## Zymomonas mobilis ZMO1521 (Uncharacterized protein)

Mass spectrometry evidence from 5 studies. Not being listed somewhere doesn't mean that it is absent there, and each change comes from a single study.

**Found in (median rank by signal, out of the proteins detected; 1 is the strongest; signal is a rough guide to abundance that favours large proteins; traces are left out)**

* cultured cells | no. 790 of 1500 (4 studies, 600 to 850)

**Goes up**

* cell pellets of Zymomonas mobilis ZM4 expressing Caulobacter crescentus glycosyl hydrolase GH3 | cellobiose-adapted growth vs glucose growth | 7.3-fold (n=3)
* Zymomonas mobilis ZM4 cells grown in minimal medium with glucose vs Zymomonas mobilis ZM4 cells grown in rich medium with glucose | minimal vs rich medium, anaerobic, growth phase | 2.7-fold (n=3)
* Zymomonas mobilis ZM4 cells grown in minimal medium with glucose vs Zymomonas mobilis ZM4 cells grown in rich medium with glucose | minimal vs rich medium, anaerobic, stationary phase | 2.9-fold (n=3)

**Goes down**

* Zymomonas mobilis ZM4 cultures grown anaerobically | 50% hydrolysate vs minimal medium | 2.5-fold (n=3)
* Zymomonas mobilis ZM4 cultures grown anaerobically | 100% hydrolysate vs minimal medium | 4.8-fold (n=3)